Title: Proteome of human iPSC-derived cells at day 12 of hepatogenic differentiation compared with undifferentiated iPSCs (1 to 281 of 1127)

Human induced pluripotent stem cells were guided towards hepatocyte-like cells with a staged cytokine protocol: Activin A and WNT3a for definitive endoderm, BMP4 for hepatic specification, then acidic FGF, with DMSO and dexamethasone throughout. Day 12 falls at the hepatic progenitor stage, before the final hepatocyte growth factor maturation phase. Whole-cell lysates from day 12 were compared with undifferentiated cells at day 0.

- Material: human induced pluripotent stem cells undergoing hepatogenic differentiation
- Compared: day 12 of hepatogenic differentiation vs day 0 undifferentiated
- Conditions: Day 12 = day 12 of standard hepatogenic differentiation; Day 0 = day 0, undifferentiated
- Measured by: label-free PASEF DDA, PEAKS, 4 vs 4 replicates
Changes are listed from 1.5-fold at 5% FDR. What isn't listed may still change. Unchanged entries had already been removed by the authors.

Of 1179 proteins compared, 384 were higher and 743 lower in “Day 12” than in “Day 0”.

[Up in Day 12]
gene,name,fold change
AHNAK,Neuroblast differentiation-associated protein AHNAK,93×
HMGCS2,"Hydroxymethylglutaryl-CoA synthase, mitochondrial",64×
VIL1,Villin-1,40×
ANXA4,Annexin A4,40×
VIM,Vimentin,24×
S100A13,Protein S100-A13,20×
LCP1,Plastin-2,18×
B4DW52,cDNA FLJ55253 highly similar to Actin cytoplasmic 1,18×
LTB4DH,Leukotriene B4 12-hydroxydehydrogenase isoform CRA_a,16×
CLU,Clusterin,15×
ACAA1,"3-ketoacyl-CoA thiolase, peroxisomal",14×
KRT19,"Keratin, type I cytoskeletal 19",13×
BIN1,Bridging integrator 1 isoform CRA_a,13×
CA2,Carbonic anhydrase 2,12×
HEL-S-78p,Epididymis secretory sperm binding protein Li 78p,12×
S100A10,Protein S100-A10,12×
APOE,Apolipoprotein E,12×
COL18A1,Collagen type XVIII alpha 1 isoform CRA_d,12×
GSTK1,Glutathione S-transferase kappa 1,12×
NPC1,Niemann-Pick C1,11×
NQO1,NAD(P)H dehydrogenase [quinone] 1,11×
TPP1,Tripeptidyl peptidase I isoform CRA_a,10×
ALDH2,Aldehyde dehydrogenase 2 family (Mitochondrial) isoform CRA_c,9.9×
ATP2B1,Plasma membrane calcium-transporting ATPase 1,9.8×
A0A140VJJ6,Testicular tissue protein Li 70,9.6×
GLUD1,"Glutamate dehydrogenase 1, mitochondrial",9.4×
ANXA6,Annexin,8.3×
SPARC,Secreted protein acidic cysteine-rich (Osteonectin) isoform CRA_a,8.3×
ANXA3,Annexin A3,8.2×
PROM1,Prominin-1,8.1×
A8K6V6,N-acetylglucosamine-6-sulfatase,7.9×
MYL9,Myosin regulatory light polypeptide 9,7.7×
ANXA2,Annexin A2,7.6×
ANXA1,Annexin A1,7.6×
PDIA5,Protein disulfide-isomerase A5,7.6×
RHOC,Rho-related GTP-binding protein RhoC,7.4×
GLUL,Glutamine synthetase,7.4×
TST,Thiosulfate sulfurtransferase,6.9×
CKB,Creatine kinase B-type,6.9×
GLB1,Beta-galactosidase,6.5×
GALM,Galactose mutarotase,6.5×
GGH,Gamma-glutamyl hydrolase,6.4×
S100A16,Protein S100-A16,6.4×
CTTN,Src substrate cortactin,6.4×
TUBB4A,Tubulin beta-4A chain,6.4×
BCAM,Basal cell adhesion molecule,6.4×
GNG12,Guanine nucleotide-binding protein G(I)/G(S)/G(O) subunit gamma-12,6.2×
B4E324,cDNA FLJ60397 highly similar to Lysosomal protective protein,6.1×
NHERF1,Na(+)/H(+) exchange regulatory cofactor NHE-RF1,6.1×
SCARB2,Lysosome membrane protein 2,6.1×
QPRT,Nicotinate-nucleotide pyrophosphorylase [carboxylating],6×
ACADSB,"Short/branched chain specific acyl-CoA dehydrogenase, mitochondrial",5.9×
FLNC,Filamin-C,5.8×
CMPK1,UMP-CMP kinase,5.5×
SUCLG2,"Succinate--CoA ligase [GDP-forming] subunit beta, mitochondrial",5.5×
A8K769,Secretory carrier-associated membrane protein,5.5×
ALDH6A1,Aldehyde dehydrogenase 6 family member A1 isoform CRA_b,5.4×
ATP2B4,Calcium-transporting ATPase,5.3×
PYGB,"Glycogen phosphorylase, brain form",5.3×
NPC2,NPC intracellular cholesterol transporter 2,5.2×
NT5C2,Cytosolic purine 5'-nucleotidase,5.1×
S100A11,Protein S100-A11,5×
PGM3,Phosphoacetylglucosamine mutase,4.7×
CKAP4,Cytoskeleton-associated protein 4,4.7×
SERPINB1,Leukocyte elastase inhibitor,4.6×
CFL2,Cofilin 2 (Muscle) isoform CRA_a,4.6×
SEPTIN8,Septin-8,4.5×
RAP2C,Ras-related protein Rap-2c,4.5×
ADD3,Adducin 3 (Gamma) isoform CRA_a,4.5×
PCYOX1,Prenylcysteine oxidase 1,4.4×
TOR1AIP1,Torsin-1A-interacting protein 1,4.4×
PLOD1,"Procollagen-lysine,2-oxoglutarate 5-dioxygenase 1",4.3×
SLC2A3,"Solute carrier family 2, facilitated glucose transporter member 3",4.3×
COLGALT1,Procollagen galactosyltransferase 1,4.3×
ATP1B1,Sodium/potassium-transporting ATPase subunit beta,4.2×
LAMP1,Lysosome-associated membrane glycoprotein 1,4.2×
RALB,V-ral simian leukemia viral oncogene homolog B (Ras related GTP binding protein) isoform CRA_a,4.1×
RAP1A,RAP1A member of RAS oncogene family,4.1×
HEXB,Beta-hexosaminidase subunit beta,4×
GSTO1,Glutathione S-transferase omega-1,4×
P4HB,Protein disulfide-isomerase,3.9×
DUSP3,Dual specificity protein phosphatase 3,3.9×
CMBL,Carboxymethylenebutenolidase homolog,3.9×
ATP6V0A1,V-type proton ATPase 116 kDa subunit a 1,3.9×
GATM,"Glycine amidinotransferase, mitochondrial",3.9×
STXBP2,Syntaxin-binding protein 2,3.9×
FTL,Ferritin,3.9×
DAG1,Dystroglycan 1,3.8×
EHD1,EH domain-containing protein 1,3.7×
PRXL2A,Peroxiredoxin-like 2A,3.6×
MDK,Midkine,3.6×
AK4,Adenylate kinase 4 mitochondrial,3.6×
B3KW79,Carboxypeptidase,3.6×
PHPT1,14 kDa phosphohistidine phosphatase,3.6×
YIPF5,Protein YIPF5,3.6×
DNAJC3,DnaJ homolog subfamily C member 3,3.6×
TWF1,Twinfilin-1,3.6×
NUCB2,Nucleobindin-2,3.5×
GAMT,Guanidinoacetate N-methyltransferase,3.5×
PSPH,Phosphoserine phosphatase,3.5×
ETFA,"Electron transfer flavoprotein subunit alpha, mitochondrial",3.5×
ERP44,Endoplasmic reticulum resident protein 44,3.5×
AGL,Amylo-1 6-glucosidase 4-alpha-glucanotransferase (Glycogen debranching enzyme glycogen storage disease type III) isoform CRA_b,3.4×
PKP2,Plakophilin-2,3.4×
AK3,GTP:AMP phosphotransferase AK3 mitochondrial,3.4×
PEPD,PEPD protein,3.4×
LRP1,Prolow-density lipoprotein receptor-related protein 1,3.3×
ASRGL1,Isoaspartyl peptidase/L-asparaginase,3.3×
ACADM,"Medium-chain specific acyl-CoA dehydrogenase, mitochondrial",3.3×
SERPINB6,Serpin B6,3.3×
SERPINB9,Serpin peptidase inhibitor clade B (Ovalbumin) member 9 isoform CRA_a,3.3×
DCXR,Dicarbonyl/L-xylulose reductase isoform CRA_b,3.3×
HP1BP3,Heterochromatin protein 1-binding protein 3,3.2×
PROCR,Endothelial protein C receptor,3.2×
COL6A1,Collagen alpha-1(VI) chain,3.2×
PYGL,"Glycogen phosphorylase, liver form",3.2×
XPNPEP1,Xaa-Pro aminopeptidase 1,3.2×
KRT8,"Keratin, type II cytoskeletal 8",3.1×
ACO1,Cytoplasmic aconitate hydratase,3.1×
ETFB,Electron transfer flavoprotein subunit beta,3.1×
MPZL1,Myelin protein zero-like 1 isoform CRA_b,3.1×
DDAH2,Putative hydrolase DDAH2,3.1×
PLEC,Plectin,3.1×
HEBP1,Heme binding protein 1 isoform CRA_a,3.1×
SLC2A1,"Solute carrier family 2, facilitated glucose transporter member 1",3×
BASP1,Brain acid soluble protein 1,3×
COL4A2,Collagen type IV alpha 2 isoform CRA_a,3×
RDX,Radixin,2.9×
ERGIC1,Endoplasmic reticulum-Golgi intermediate compartment protein 1,2.9×
ACY1,Aminoacylase-1,2.9×
MVK,Mevalonate kinase,2.9×
UTRN,Utrophin,2.9×
PPA2,"Inorganic pyrophosphatase 2, mitochondrial",2.9×
IDH2,"Isocitrate dehydrogenase [NADP], mitochondrial",2.9×
MACROH2A2,Core histone macro-H2A.2,2.9×
TLN2,Talin-2,2.9×
MMAB,Corrinoid adenosyltransferase MMAB,2.9×
LGMN,Legumain,2.9×
SEPTIN11,Septin-11,2.9×
ALDH3A2,Aldehyde dehydrogenase family 3 member A2,2.9×

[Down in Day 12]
gene,protein name,fold change
L1TD1,LINE-1 type transposase domain-containing protein 1,91×
TOP2A,DNA topoisomerase 2-alpha,36×
GPC4,Glypican-4,21×
MTHFD2,"Bifunctional methylenetetrahydrofolate dehydrogenase/cyclohydrolase, mitochondrial",19×
RCC2,Epididymis secretory sperm binding protein,17×
MCM4,DNA helicase,14×
KPNA2,Importin subunit alpha-1,14×
H1-1,Histone H1.1,12×
ASNS,Asparagine synthetase [glutamine-hydrolyzing],12×
MCM2,DNA replication licensing factor MCM2,12×
MCM6,DNA replication licensing factor MCM6,11×
YBX3,Y-box-binding protein 3,11×
MCM5,DNA helicase,11×
SLC1A5,Amino acid transporter,11×
PSIP1,PC4 and SFRS1-interacting protein,10×
DDX21,Nucleolar RNA helicase 2,10×
MCM7,DNA replication licensing factor MCM7,8.9×
NASP,Nuclear autoantigenic sperm protein,8.1×
DUT,"Deoxyuridine 5'-triphosphate nucleotidohydrolase, mitochondrial",7.9×
RPL22L1,60S ribosomal protein L22-like 1,7.6×
EXOSC9,Exosome component 9,7×
NCAPG,Condensin complex subunit 3,6.5×
CYP2S1,Cytochrome P450 2S1,6.3×
YTHDF2,YTH domain-containing family protein 2,6.2×
PCNA,Proliferating cell nuclear antigen,6.2×
MAP2K4,Dual specificity mitogen-activated protein kinase kinase 4,6.1×
NOLC1,Nucleolar and coiled-body phosphoprotein 1,6.1×
JPT1,Jupiter microtubule associated homolog 1,6×
PLCB3,"1-phosphatidylinositol 4,5-bisphosphate phosphodiesterase beta-3",6×
LPCAT1,Lysophosphatidylcholine acyltransferase 1,5.8×
FKBP4,Peptidyl-prolyl cis-trans isomerase FKBP4,5.7×
RRM1,Ribonucleoside-diphosphate reductase large subunit,5.6×
RRP12,RRP12-like protein,5.6×
PHF6,PHD finger protein 6,5.5×
IPO4,Importin-4,5.5×
B4DDR3,cDNA FLJ52148 highly similar to Apoptosis inhibitor 5,5.5×
TBL3,Transducin beta-like protein 3,5.5×
GEMIN5,GEMIN5 protein,5.4×
SMC2,Structural maintenance of chromosomes protein 2,5.3×
PUM3,Pumilio homolog 3,5.2×
CACYBP,Calcyclin-binding protein,5.1×
CLNS1A,Methylosome subunit pICln,5.1×
NACC1,Nucleus accumbens-associated protein 1,5×
HDAC2,Histone deacetylase 2,5×
PARP1,Poly [ADP-ribose] polymerase 1,5×
HAT1,Histone acetyltransferase type B catalytic subunit,5×
NPM3,Nucleoplasmin-3,5×
RPL7L1,Ribosomal protein L7-like 1 isoform CRA_b,5×
SRPK1,SRSF protein kinase 1,5×
ARMC6,Armadillo repeat-containing protein 6,5×
CTBP2,C-terminal-binding protein 2,5×
UCHL1,Ubiquitin carboxyl-terminal hydrolase isozyme L1,4.9×
SET,SET,4.8×
PES1,Pescadillo homolog,4.8×
HMGB3,High mobility group protein B3,4.8×
ALPL,Alkaline phosphatase,4.7×
DDX5,Probable ATP-dependent RNA helicase DDX5,4.7×
PWP2,Periodic tryptophan protein 2 homolog,4.7×
MYBBP1A,Myb-binding protein 1A,4.6×
MTHFD1,"C-1-tetrahydrofolate synthase, cytoplasmic",4.6×
BCCIP,BRCA2 and CDKN1A-interacting protein,4.6×
WDR12,Ribosome biogenesis protein WDR12,4.5×
PTMAP7,Prothymosin alpha,4.5×
PSME3,Proteasome activator complex subunit 3,4.5×
RFC3,Replication factor C (Activator 1) 3 38kDa isoform CRA_a,4.5×
PDCD11,Protein RRP5 homolog,4.5×
ABCF2,ATP-binding cassette sub-family F member 2,4.4×
BTF3,Transcription factor BTF3,4.4×
NAT10,RNA cytidine acetyltransferase,4.4×
CAD,CAD protein,4.4×
MTA1,Metastasis-associated protein MTA1,4.4×
NACA,"Nascent polypeptide-associated complex subunit alpha, muscle-specific form",4.4×
SMC4,Structural maintenance of chromosomes protein 4,4.3×
ADSS2,Adenylosuccinate synthetase isozyme 2,4.3×
ANP32E,Acidic leucine-rich nuclear phosphoprotein 32 family member E,4.3×
SUPT16H,FACT complex subunit SPT16,4.3×
DDX39A,ATP-dependent RNA helicase DDX39A,4.3×
DDX52,Probable ATP-dependent RNA helicase DDX52,4.3×
RFC5,Replication factor C subunit 5,4.2×
G3BP1,Ras GTPase-activating protein-binding protein 1,4.2×
MTHFD1L,"Monofunctional C1-tetrahydrofolate synthase, mitochondrial",4.2×
DBN1,Drebrin,4.2×
GMPS,GMP synthase [glutamine-hydrolyzing],4.2×
CSRP2,Cysteine and glycine-rich protein 2 isoform CRA_a,4.2×
NOP2,28S rRNA (cytosine(4447)-C(5))-methyltransferase,4.2×
EMG1,Ribosomal RNA small subunit methyltransferase NEP1,4.2×
LUC7L,Putative RNA-binding protein Luc7-like 1,4.2×
UGP2,UTP--glucose-1-phosphate uridylyltransferase,4.1×
SMARCA5,SWI/SNF-related matrix-associated actin-dependent regulator of chromatin subfamily A member 5,4.1×
RBBP4,Histone-binding protein RBBP4,4.1×
UTP15,U3 small nucleolar RNA-associated protein 15 homolog,4.1×
SERBP1,SERPINE1 mRNA-binding protein 1,4.1×
GTF2I,General transcription factor IIi isoform D,4.1×
XRN2,5'-3' exoribonuclease 2,4×
NUDCD1,NudC domain-containing protein 1,4×
DDX18,RNA helicase,4×
MSH2,DNA mismatch repair protein Msh2,4×
PPAT,Amidophosphoribosyltransferase,4×
H1-3,Histone H1.3,4×
IPO5,Importin-5,4×
BRIX1,Ribosome biogenesis protein BRX1 homolog,4×
GTPBP4,Nucleolar GTP-binding protein 1,4×
SUMO1,Small ubiquitin-related modifier 1,3.9×
LARS1,"Leucine--tRNA ligase, cytoplasmic",3.9×
NIFK,MKI67 FHA domain-interacting nucleolar phosphoprotein,3.9×
NUDT1,Nudix (Nucleoside diphosphate linked moiety X)-type motif 1 isoform CRA_b,3.9×
CTNND1,Catenin delta-1,3.9×
HSPBP1,Hsp70-binding protein 1,3.9×
ZC3H15,Zinc finger CCCH domain-containing protein 15,3.9×
CNBP,CCHC-type zinc finger nucleic acid binding protein isoform 1,3.8×
SSRP1,FACT complex subunit SSRP1,3.8×
BCAT1,Branched-chain-amino-acid aminotransferase,3.8×
SQSTM1,Sequestosome-1,3.8×
NUP50,Nuclear pore complex protein Nup50,3.8×
ALDH1B1,"Aldehyde dehydrogenase X, mitochondrial",3.7×
RFC4,Replication factor C subunit 4,3.7×
Q8N995,3-hydroxy-3-methylglutaryl coenzyme A synthase,3.7×
PAICS,Phosphoribosylaminoimidazole carboxylase phosphoribosylaminoimidazole succinocarboxamide synthetase isoform CRA_c,3.7×
STRBP,Spermatid perinuclear RNA binding protein isoform 2,3.7×
RPA1,Replication protein A 70 kDa DNA-binding subunit,3.7×
SEPHS1,"Selenide, water dikinase 1",3.7×
UBE2O,(E3-independent) E2 ubiquitin-conjugating enzyme,3.7×
HPRT1,Hypoxanthine-guanine phosphoribosyltransferase,3.7×
CHD4,Chromodomain-helicase-DNA-binding protein 4,3.6×
RPF2,Ribosome production factor 2 homolog,3.6×
DEK,Protein DEK,3.6×
NAA15,"N-alpha-acetyltransferase 15, NatA auxiliary subunit",3.6×
CBR1,Carbonyl reductase [NADPH] 1,3.6×
UBXN7,UBX domain-containing protein 7,3.6×
KDM1A,Lysine-specific histone demethylase 1A,3.5×
DDX27,Probable ATP-dependent RNA helicase DDX27,3.5×
SRSF6,Serine/arginine-rich splicing factor 6,3.5×
ACACA,Acetyl-CoA carboxylase 1,3.5×
B2R665,cDNA FLJ92810 highly similar to Homo sapiens protein phosphatase 1G (formerly 2C) magnesium-dependent gamma isoform (PPM1G) mRNA,3.5×
RBBP7,Histone-binding protein RBBP7,3.5×
MTA2,Metastasis-associated protein MTA2,3.5×
NLN,"Neurolysin, mitochondrial",3.4×
TMPO,"Lamina-associated polypeptide 2, isoform alpha",3.4×
ECPAS,Proteasome adapter and scaffold protein ECM29,3.4×
PAWR,PRKC apoptosis WT1 regulator protein,3.4×
MTA3,Metastasis-associated protein MTA3,3.4×

Strong decreases include DNA replication factors (MCM2, MCM4 to MCM7, PCNA, TOP2A) and the stem-cell-associated L1TD1, the largest fall, as expected when pluripotent, rapidly dividing cells exit self-renewal. Rising proteins include the ketogenic enzyme HMGCS2, apolipoprotein E, clusterin and the hepatoblast and biliary keratin KRT19. Vimentin also rises strongly, so the culture probably contains a mix of cell types rather than pure hepatic progenitors.